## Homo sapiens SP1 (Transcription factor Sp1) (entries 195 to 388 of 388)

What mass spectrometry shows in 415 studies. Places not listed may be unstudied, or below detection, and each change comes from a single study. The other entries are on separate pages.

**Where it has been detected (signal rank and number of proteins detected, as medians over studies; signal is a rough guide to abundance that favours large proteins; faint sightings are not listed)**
- Caco-2 cells (Homo sapiens with Severe acute respiratory syndrome coronavirus 2) [no. 4200 of 7400 (1 study)]
- HEL92.1.7 cells [no. 3700 of 5800 (1 study)]
- foreskin fibroblasts [no. 4200 of 7200 (1 study)]
- proximal tubular epithelial cells [no. 3900 of 6400 (1 study)]
- HaCaT cells [no. 4500 of 8400 (3 studies, 2600 to 4800)]
- head and neck squamous cell carcinoma tumor [no. 4700 of 9200 (1 study)]
- CD4+ T cells [no. 4300 of 7700 (2 studies, 3500 to 5200)]
- enteroids [no. 3900 of 6300 (1 study)]
- induced pluripotent stem cells [no. 4400 of 7800 (6 studies, 2600 to 5200)]
- Caco-2 cells [no. 4300 of 7400 (1 study)]
- A549-ACE2 cells (Homo sapiens with Severe acute respiratory syndrome-related coronavirus) [no. 3800 of 5700 (1 study)]
- jejunal enteroids [no. 4100 of 6700 (1 study)]
- SNU-423 cells [no. 4100 of 6600 (1 study)]
- retinal pigment epithelium [no. 4200 of 7100 (1 study)]
- prostate cancer organoids [no. 4200 of 7100 (1 study)]
- iPSC-derived neuronal cells [no. 4400 of 7600 (1 study)]
- Calu-3 cells (Homo sapiens with Severe acute respiratory syndrome coronavirus 2) [no. 4300 of 7400 (1 study)]
- NCI-H1975 cells [no. 4500 of 7900 (1 study)]
- MM6 cells [no. 3900 of 5900 (1 study)]
- microglia [no. 4300 of 7200 (1 study)]
- MD55A3 cells [no. 4500 of 7700 (1 study)]
- ME-1 cells [no. 3900 of 5800 (1 study)]
- ARPE-19 cells [no. 4600 of 8300 (1 study)]
- AsPC-1 cells [no. 4200 of 6700 (1 study)]
- BJ-5ta cells [no. 4100 of 6400 (1 study)]
- Ramos cells [no. 3800 of 5500 (2 studies, 3100 to 4500)]
- HL-60 cells [no. 3900 of 5700 (1 study)]
- TT cells [no. 4600 of 8100 (1 study)]
- SK-MEL-2 cells [no. 4200 of 6600 (1 study)]
- fibroblasts (Homo sapiens with human cytomegalovirus) [no. 4200 of 6600 (1 study)]
- SKM-1 cells [no. 4000 of 6000 (1 study)]
- cancer cell lines [no. 4500 of 7300 (1 study)]
- KG-1a cells [no. 4000 of 6000 (1 study)]
- leukemic stem/progenitor cells [no. 4700 of 7800 (1 study)]
- T24 cells [no. 4700 of 7700 (2 studies, 3300 to 6000)]
- HepG2 cells [no. 4700 of 7800 (6 studies, 2400 to 5000)]
- CD8+ CAR-T cells [no. 4200 of 6400 (1 study)]
- WM239A cells [no. 4500 of 7200 (1 study)]
- U1 cells (Homo sapiens with Human immunodeficiency virus 1) [no. 4300 of 6400 (1 study)]
- lentoid bodies [no. 5000 of 8700 (1 study)]
- HAP1 cells [no. 4600 of 7200 (7 studies, 2700 to 5300)]
- NCI-H1568 cells [no. 4600 of 7200 (1 study)]
- jejunal mucosa [no. 4400 of 6400 (1 study)]
- iPSC-derived astrocytes (Homo sapiens with JC polyomavirus) [no. 4800 of 7600 (1 study)]
- mesangial cells [no. 4600 of 6800 (1 study)]
- MDA-MB-468 cells [no. 5700 of 11000 (1 study)]
- hESC-derived organoids [no. 4700 of 7200 (1 study)]
- liver sinusoidal endothelial cells [no. 4600 of 6800 (1 study)]
- LX-2 cells [no. 4700 of 7300 (2 studies)]
- RD cells [no. 4900 of 7700 (2 studies, 2900 to 6800)]
- hTERT RPE-1 cells [no. 4900 of 7800 (2 studies, 4500 to 5300)]
- Flp-In 293 cells [no. 4900 of 7700 (1 study)]
- HFFF2 cells [no. 4600 of 6700 (1 study)]
- HFFF2 cells (Homo sapiens with Human betaherpesvirus 5) [no. 4600 of 6800 (1 study)]
- Ewing sarcoma cells [no. 4800 of 7300 (1 study)]
- N/TERT-1 keratinocytes [no. 4700 of 6900 (1 study)]
- cultured cancer cells [no. 5200 of 8300 (1 study)]
- colon organoids [no. 4700 of 6800 (1 study)]
- 1321N1 cells [no. 6000 of 11000 (1 study)]
- valve interstitial cells [no. 5000 of 7600 (1 study)]
- SK-MEL-28 cells [no. 6000 of 11000 (1 study)]
- COR-L24 cells [no. 5300 of 8500 (1 study)]
- HT-29 cells [no. 5600 of 9100 (3 studies, 2100 to 5900)]
- prostate cancer cells [no. 5700 of 9600 (1 study)]
- MEL202 R625G-DEG cells [no. 5300 of 7900 (1 study)]
- OPM-2 cells [no. 5400 of 8100 (1 study)]
- PC-3 cells [no. 5300 of 7600 (3 studies, 5200 to 5700)]
- LP-1 cells [no. 5500 of 8100 (1 study)]
- lymphoma cell lines [no. 6100 of 9100 (1 study)]
- PSN1 cells [no. 6100 of 8900 (1 study)]
- LNCaP cells [no. 6100 of 8800 (1 study)]

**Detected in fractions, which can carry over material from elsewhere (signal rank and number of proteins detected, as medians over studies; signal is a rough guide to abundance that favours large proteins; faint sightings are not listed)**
- BEAS-2B cells, nucleus [no. 530 of 3600 (1 study)]
- MDA-MB-231 cells, nucleus [no. 1100 of 4600 (1 study)]
- HEK293 cells, nucleoplasm [no. 1100 of 4000 (1 study)]
- fibroblasts, nucleus (Homo sapiens with Murine respirovirus) [no. 2000 of 6600 (1 study)]

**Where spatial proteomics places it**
- nucleus [NCI-H1568 cells, NCI-H1975 cells, NCI-H2009 cells, NCI-H727 cells, Flp-In 293 cells, HEK293 cells, SGBS preadipocytes]
- nucleosol [HCC827 cells, MCF7 cells, NCI-H322 cells]

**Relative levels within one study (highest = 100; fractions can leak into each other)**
- haematopoietic and lymphoid cancer cell lines 100, upper aerodigestive tract cancer cell lines 57, urinary tract cancer cells 57, bone cancer cell lines 55, down to thyroid cancer cells 19
- MCF7 cells 100, LCC2 cells 93, SK-BR-3 cells 78, HCC1569 cells 73, down to HCC1937 cells 57
- CAL-51 cells 100, MCF7 cells 84, T47D cells 78, BT-20 cells 67, down to MDA-MB-157 cells 55
- embryoid bodies 100, induced pluripotent stem cells 87, foreskin fibroblasts 50
- HT-29 cells 100, induced pluripotent stem cells 50, RKO cells 45
- RS4;11 cells 100, THP-1 cells 95, ML-2 cells 90, MV4-11 cells 82, down to KG-1 cells 32
- KYSE-270 cells 100, SU.86.86 cells 81, TT cells 47, COR-L24 cells 35
- HLE cells 100, HuH-1 cells 96, HLF cells 96, PH5CH hepatocytes 86, down to SNU-182 cells 35
- SW1990 cells 100, HPAC cells 54, PANC-1 cells 34, Panc 10.05 cells 28, down to MIA PaCa-2 cells 21
- PH5CH-LTm cells 100, PH5CM-LTb1 cells 93, HLE cells 91, HuH-1 cells 88, down to SNU-182 cells 31
- fractions of neural stem cells: nucleus 100, whole 28, cytosol 11

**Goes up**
- chromatin fraction of human BLaER1 cells | 24 h after induction vs uninduced, both DMSO vehicle | 2.2-fold (n=3)
- human induced pluripotent stem cells 201B7 vs human dermal fibroblasts HDF1388 in culture | iPSC 201B7 vs parental dermal fibroblasts | 4.1-fold (n=3)
- human Ff-I01 iPSCs differentiated into hepatocyte-like cells in 2D culture | day 4 of differentiation vs day 0 iPSCs | 1.9-fold (n=2)
- human Ff-I01 iPSCs differentiated into hepatocyte-like cells in 2D culture | day 7 of differentiation vs day 0 iPSCs | 1.9-fold (n=3)
- human Ff-I01 iPSCs differentiated into hepatocyte-like cells in 2D culture | day 11 of differentiation vs day 0 iPSCs | 1.5-fold (n=3)
- liver tissue from patients with hepatocellular carcinoma | hepatocellular carcinoma tumor vs adjacent non-tumor tissue | 1.8-fold (n=124)
- human MDA-MB-231 breast cancer cells | NEDD4 siRNA knockdown vs control siRNA | 1.3-fold (n=3)

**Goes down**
- human 1BR3-hTERT immortalized fibroblasts | 6 Gy irradiation (48 h) vs untreated, in PBRM1 knockout cells | 1.5-fold (n=2)
- human A549 lung adenocarcinoma cells | bleomycin (60 ug/mL, 72 h) vs DMSO control | 1.7-fold (n=5)
- adrenal gland tissue from children | adrenocortical tumour vs normal adrenal tissue | 2-fold (n=32)
- primary B cells isolated from human peripheral blood and cultured | EBV infection (4 days) vs uninfected | 1.8-fold (n=3)
- primary B cells isolated from human peripheral blood and cultured | EBV infection (7 days) vs uninfected | 1.8-fold (n=3)
- primary B cells isolated from human peripheral blood and cultured | EBV infection (14 days) vs uninfected | 1.9-fold (n=3)
- primary B cells isolated from human peripheral blood and cultured | EBV infection (28 days) vs uninfected | 1.8-fold (n=3)
- cultured human cells | FBL knockdown vs scrambled control, 96 h | 1.3-fold (n=3)
- human neural stem cells differentiated in culture for 14 days vs human neural stem cells in culture | 14 days of differentiation (PBS) vs undifferentiated | 1.5-fold (n=3)
- human EW-1 Ewing sarcoma cells with doxycycline-inducible EWSR1-FLI1 shRNA | doxycycline-induced EWSR1-FLI1 knockdown vs untreated | 1.6-fold (n=3)
- human EW-7 Ewing sarcoma cells with doxycycline-inducible EWSR1-FLI1 shRNA | doxycycline-induced EWSR1-FLI1 knockdown vs untreated | 1.6-fold (n=3)
- patient-derived GNS166 glioma stem cells cultured as adherent neural stem cell cultures | 5 µM FRB44 vs untreated | 1.8-fold (n=4)
- human HAP1 cells | IFNα2a vs untreated, in USP18 knockout | 1.7-fold (n=3)
- human HCC827 lung adenocarcinoma cells | gefitinib-resistant HCC827/GR vs parental HCC827 | 2.1-fold (n=3)
- human HEK293T cells | MG132 vs DMSO in cysteine-free medium | 1.7-fold (n=4)
- human HEK293T cells | MARCHF6 knockout vs non-targeting control | 1.3-fold (n=3)
- human HT-1080 cells | PSTK knockout vs wild type, both treated with BSO | 1.6-fold (n=5)
- proliferative early-passage human IMR90 lung fibroblasts | Inflachromene (5 days) vs untreated | 2.2-fold (n=3)
- proliferative early-passage human IMR90 lung fibroblasts | DMAG-17 (3 days) vs untreated | 1.6-fold (n=3)
- human hiPSC-derived Ngn2-induced neurons vs human hiPSCs | Ngn2-induced neurons (18 days) vs hiPSCs | 3-fold (n=2)
- H9 human embryonic stem cells differentiating into induced neurons by NGN2 induction | day 8 vs day 0 of neuronal differentiation | 1.4-fold (n=2)
- H9 human embryonic stem cells differentiating into induced neurons by NGN2 induction | day 10 vs day 0 of neuronal differentiation | 1.6-fold (n=2)
- H9 human embryonic stem cells differentiating into induced neurons by NGN2 induction | day 12 vs day 0 of neuronal differentiation | 1.7-fold (n=2)
- human iPSC-derived NGN2-induced glial-free excitatory neurons (igNeurons) differentiated from iPSCs | 9 days of differentiation vs undifferentiated iPSCs | quantified only in iPSC day 0 (n=3)
- human iPSC-derived NGN2-induced glial-free excitatory neurons (igNeurons) differentiated from iPSCs | day 40 neurons vs undifferentiated iPSCs | quantified only in iPSC day 0 (n=3)
- human iPSC-derived cells carrying doxycycline-inducible NGN2, cultured feeder-free | day 7 of neuronal induction vs undifferentiated iPSCs | 11-fold (n=3)
- human iPSC-derived cells carrying doxycycline-inducible NGN2, cultured feeder-free | day 14 of neuronal induction vs undifferentiated iPSCs | 5.4-fold (n=3)
- human iPSC-derived cardiomyocytes | day 60 vs day 5 of maturation, cTnC D65A mutant | quantified only in D65A day 5 (n=3)
- human KOLF2.1J iPSCs differentiated into neurons in culture | day 10 of neuronal differentiation vs undifferentiated iPSCs | quantified only in day 0 (n=5)
- human KOLF2.1J iPSCs differentiated into neurons in culture | day 14 of neuronal differentiation vs undifferentiated iPSCs | quantified only in day 0 (n=5)
- human KOLF2.1J iPSCs differentiated into neurons in culture | day 21 of neuronal differentiation vs undifferentiated iPSCs | quantified only in day 0 (n=5)
- human jejunal enteroids derived from adult stem cells | apical-out suspension culture vs Matrigel culture, both in differentiation medium for 6 days | 2.6-fold (n=4)
- human JeKo-1 mantle cell lymphoma cells with CRISPR activation | RNF19B activation vs non-targeting control, both after CTL019 CAR-T cells | 1.8-fold (n=3)
- human LNCaP prostate cancer cells vs human RWPE-1 benign prostate epithelial cells | LNCaP prostate cancer cells vs benign RWPE-1 cells, both in MEM | quantified only in RWPE-1 MEM (n=3)
- human MCF7 breast cancer cells | STARD7 shRNA knockdown vs control shRNA | 1.8-fold (n=3)
- human MDA-MB-231 breast cancer cells | palbociclib (7 days) vs DMSO, in serum-containing medium | 2.5-fold (n=2)
- human MDA-MB-231 breast cancer cells | palbociclib (7 days) vs DMSO, serum-free medium for the last 24 h | 2.3-fold (n=3)
- human MHH-ES-1 Ewing sarcoma cells with doxycycline-inducible EWSR1-FLI1 shRNA | doxycycline-induced EWSR1-FLI1 knockdown vs untreated | 1.7-fold (n=3)
- human high-grade serous ovarian cancer cells | BCL2 inhibitor (72 h) vs DMSO | 1.6-fold (n=3)
- human high-grade serous ovarian cancer cells | MEK inhibitor (72 h) vs DMSO | 1.6-fold (n=3)
- human PANC-1 pancreatic cancer cells | RMC-7977 (168 h) vs DMSO | 1.8-fold (n=3)
- human PaTu-8902 pancreatic cancer cells | 5 uM brequinar (7 days) vs DMSO | 1.5-fold (n=3)
- human RC-K8 lymphoma cell clones | ZNF217 knockout vs wild type | 1.4-fold (n=4)
- human ReNcell neural stem cells differentiated into neurons | day 8 vs day 0 of neuronal induction, 2D culture | 1.6-fold (n=2)
- human ReNcell neural stem cells differentiated into neurons | day 18 vs day 0 of neuronal induction, 2D culture | 1.9-fold (n=2)
- human RPE1 cells arrested in G1 with palbociclib | palbociclib 6 days vs 2 days | 1.4-fold (n=3)
- human RPE1 cells arrested in G1 with palbociclib | palbociclib alone (enlarged) vs palbociclib plus Torin1 for 6 days | 1.6-fold (n=3)
- human RPE1 cells arrested in G1 with palbociclib | enlarged cells vs contact-inhibited cells, both in palbociclib for 6 days | 1.4-fold (n=3)
- in vitro differentiated human SGBS adipocytes | 10 µM TCBPS vs DMSO (8 days) | 1.8-fold (n=4)
- human SH-SY5Y neuroblastoma cells | retinoic acid (7 days) vs vehicle | quantified only in vehicle 7 d (n=3)
- human SH-SY5Y neuroblastoma cells | differentiated vs undifferentiated, wild type | quantified only in Undiff WT (n=3)
- human SH-SY5Y neuroblastoma cells | FT671 vs DMSO, undifferentiated | 5.9-fold (n=3)
- human SH-SY5Y neuroblastoma cells | differentiation for 10 days vs undifferentiated, wild type | 1.7-fold (n=3)
- PMA-differentiated human THP-1 macrophages vs human THP-1 cells | PMA-differentiated M0 macrophages vs undifferentiated THP-1 monocytes | 1.8-fold (n=3)
- chromatin fraction of human U2OS cells | H2O2 (20 min) vs untreated | 2.1-fold (n=4)
- human WI-38 fibroblast cells | aging vs control | 3.3-fold

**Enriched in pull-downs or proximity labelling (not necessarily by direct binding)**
- RNA pull-downs from nuclear extract of human cultured cells | modified AMANZI A RNA pull-down vs sense control RNA pull-down | 2.1-fold (n=3)
- streptavidin pull-downs of biotinylated proteins from fixed human cultured cells | XIST RNA FISH+ labeling vs control | quantified only in XIST FISH+ (n=3)
- anti-HA immunoprecipitates from human HEK293 cells stably expressing GFP or HA-tagged mouse iRhom2 | wild-type iRhom2-3xHA pull-down vs GFP control | 4.7-fold (n=3)
- GlcNAz click-chemistry pull-downs from human HEK293T cells | GlcNAz labeling vs no GlcNAz | 22-fold (n=3)
- anti-FLAG pull-downs from human HEK293T cells | FLAG-SCRIB pull-down vs control pull-down | quantified only in SCRIB bait (n=9)
- anti-FLAG/STREP affinity purifications from human HEK293T cells | FLAG-STREP-Elongin-C/MYC-Elongin-B pull-down vs FLAG-STREP empty vector pull-down | 26-fold (n=3)
- streptavidin pull-downs of biotinylated proteins from human HEK293 T-REx cells expressing miniTurboID-V5 | PRICKLE2 miniTurboID vs miniTurboID alone | 4.4-fold (n=5)
- streptavidin pull-downs of biotinylated proteins from human HEK293 T-REx cells expressing miniTurboID-V5 | PRICKLE3 miniTurboID vs miniTurboID alone | 4.2-fold (n=5)
- RNA-binding protein pull-downs from human Jurkat T cells co-incubated with EVs from RBE cells | EV RNA-tagged pull-down vs control, 1 h co-incubation | 2.2-fold (n=3)
- anti-Flag BAR pull-downs from human MCF7-Tet-Off cells with inducible ERα-Flag | ERα-Flag BAR without doxycycline vs with doxycycline (ERα-Flag silenced) | 2.7-fold (n=3)
- neutravidin pull-downs of biotinylated proteins from human NB4 cells expressing BirA ligase | C/EBPα p30-BirA vs BirA alone | 3-fold (n=4)
- streptavidin pull-downs of newly synthesized extracellular matrix proteins from human NCI-H358 lung carcinoma cells grown in decellularized rat lung scaffolds | Ac4GalNAz-labelled pull-down vs vehicle (DMSO) pull-down | quantified only in scaffold Ac4GalNAz (n=3)
- streptavidin pull-downs of newly synthesized extracellular matrix proteins from human NCI-H358 lung carcinoma cell tumoroids | Ac4GalNAz-labelled pull-down vs vehicle (DMSO) pull-down | quantified only in tumoroid Ac4GalNAz (n=4)

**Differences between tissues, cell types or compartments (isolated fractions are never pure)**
- Homo sapiens CD4+ T cells | nucleus vs cytosol, resting cells | 3.4-fold higher (n=3)
- Homo sapiens cultured cells | nucleus vs cytoplasm in mock-infected cells | 10-fold higher (n=4)
- Homo sapiens | fibroblasts vs iPSCs | 1.7-fold lower (n=3)
- Homo sapiens HEK293F cells | nuclear fraction vs cytoplasmic fraction | 2.5-fold higher (n=4)
- Homo sapiens | HT-29 cells vs iPSCs | 2-fold higher (n=3)
- human neural stem cells | nucleus vs whole cell input | 3.5-fold higher (n=4)
- human neural stem cells | nucleus vs cytosol | 8.9-fold higher (n=4)
- Homo sapiens | hSYN1::dTomato+ neurons vs SOX2::EGFP+ progenitors at day 40 | 2.2-fold lower (n=3)
- Homo sapiens | hSYN1::dTomato+ neurons vs SOX2::EGFP+ progenitors at day 60 | 3.6-fold lower (n=3)
- Homo sapiens | hSYN1::dTomato+ neurons vs SOX2::EGFP+ progenitors at day 90 | 3.3-fold lower (n=3)
- Homo sapiens | hSYN1::dTomato+ neurons vs SOX2::EGFP+ progenitors at day 120 | 2.5-fold lower (n=3)

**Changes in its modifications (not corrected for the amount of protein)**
- S131 phosphorylation (P08047): human PANC-1 pancreatic carcinoma cells | vvDD-IL2 vaccinia virus infection vs mock | 1.5-fold higher (n=4)
- S2 phosphorylation (P08047): human foreskin fibroblast HFF-1 cells | monkeypox virus infection (24 h) vs mock | 1.6-fold higher (n=5)
- S2 phosphorylation (P08047): human OVCAR5 ovarian cancer cells | cisplatin for 24 h vs untreated, V5-CT45 cells | 2.1-fold lower (n=4)
- S2 phosphorylation (P08047): human U251 glioblastoma cells | 10 µM L41 (72 h) vs untreated | 2.2-fold higher (n=4)
- S56 phosphorylation (P08047): human cardiac myocytes (HCM) in culture | 10% serum (10 min) vs untreated | 14-fold higher (n=4)
- S59 phosphorylation (P08047): human cardiac myocytes (HCM) in culture | 10% serum (10 min) vs untreated | 1.9-fold lower (n=4)
- S59 phosphorylation (P08047): human ML-1 cells | 10% serum (10 min) vs untreated | 1.5-fold lower (n=4)
- S617 phosphorylation (P08047): human BL-2 Burkitt lymphoma cells | 30 min anti-IgM stimulation vs unstimulated, both with DMSO solvent | 2-fold lower (n=2)
- S617 phosphorylation (P08047): human MIA PaCa-2 pancreatic cancer cells | MRTX1257 (24 h) vs DMSO | 1.7-fold lower (n=4)
- S7 phosphorylation (P08047): human HaCaT cells | 10% serum (10 min) vs untreated | 1.6-fold higher (n=4)
- S7 phosphorylation (P08047): human HCT116 cells | Salmonella infection (30 min) vs uninfected | 1.6-fold higher (n=3)
- S7 phosphorylation (P08047): human OVCAR5 ovarian cancer cells | cisplatin for 24 h vs untreated, V5 control cells | 2.3-fold lower (n=4)
- S7 phosphorylation (P08047): human OVCAR5 ovarian cancer cells | cisplatin for 24 h vs untreated, V5-CT45 cells | 3.1-fold lower (n=4)
- S7 phosphorylation (P08047): human skin-derived mast cells cultured from skin | SCF (8 min) vs untreated | 1.6-fold lower (n=3)
- S7 phosphorylation (P08047): human skin-derived mast cells cultured from skin | SCF (30 min) vs untreated | 1.6-fold lower (n=3)
- S7 phosphorylation (P08047): human skin-derived mast cells cultured from foreskin tissue | SCF (8 min) vs untreated | 1.6-fold lower (n=3)
- S7 phosphorylation (P08047): human skin-derived mast cells cultured from foreskin tissue | SCF (30 min) vs untreated | 1.6-fold lower (n=3)
- T651 phosphorylation (P08047): human BL-2 Burkitt lymphoma cells | 30 min anti-IgM stimulation vs unstimulated, both with DMSO solvent | 1.7-fold lower (n=2)
- T681 phosphorylation (P08047): human PANC-1 pancreatic carcinoma cells | vvDD-IL2 vaccinia virus infection vs mock | 2.1-fold lower (n=4)